RBMX2 – RNA binding motif protein, X-linked 2 in Gallus gallus

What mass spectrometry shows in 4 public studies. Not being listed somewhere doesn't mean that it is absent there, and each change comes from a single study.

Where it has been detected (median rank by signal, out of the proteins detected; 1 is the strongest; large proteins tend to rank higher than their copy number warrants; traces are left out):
chondrogenic micromass culture: no. 2900 of 5900 (1 study)
brain: no. 3200 of 6300 (1 study)
bursa of Fabricius (Gallus gallus with Reticuloendotheliosis virus): no. 3600 of 5600 (1 study)

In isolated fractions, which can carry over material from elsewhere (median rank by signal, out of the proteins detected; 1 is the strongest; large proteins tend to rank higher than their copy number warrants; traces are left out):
DT40 cells, chromatin: no. 1100 of 4200 (1 study)

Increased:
day 15 vs day 1 of chondrogenic culture — chondrogenic micromass cultures from chicken embryonic limb bud chondroprogenitor cells — 1.6× (n=3)
day 6 vs day 1 of chondrogenic culture — chondrogenic micromass cultures from chicken embryonic limb bud chondroprogenitor cells — 1.5× (n=3)